# Solanum lycopersicum FBA2 Fructose-bisphosphate aldolase [A0A3Q7EYM6]

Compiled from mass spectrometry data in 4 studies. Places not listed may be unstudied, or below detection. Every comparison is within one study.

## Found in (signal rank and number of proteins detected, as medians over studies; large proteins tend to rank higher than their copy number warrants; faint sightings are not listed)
- leaf — rank 95 of 2100 (1 study)
- stamen — rank 700 of 2100 (1 study)

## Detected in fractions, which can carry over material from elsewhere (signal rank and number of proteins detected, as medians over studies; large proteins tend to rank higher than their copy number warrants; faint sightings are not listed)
- leaf, apoplast — rank 130 of 520 (1 study)
- phloem exudate — rank 490 of 1900 (1 study)